== Homo sapiens C0IMJ3 (Periostin) ==

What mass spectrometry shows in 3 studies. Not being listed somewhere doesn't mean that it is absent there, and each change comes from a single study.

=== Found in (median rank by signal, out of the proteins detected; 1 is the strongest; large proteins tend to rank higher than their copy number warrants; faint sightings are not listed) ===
mitral valve	no. 140 of 780 (1 study)
interventricular septum	no. 700 of 5400 (1 study)
breast	no. 930 of 7300 (1 study)

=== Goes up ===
surgically resected breast tissue from patients with triple-negative breast cancer; triple-negative breast tumor vs matched adjacent non-tumor tissue: 5.1-fold (n=9)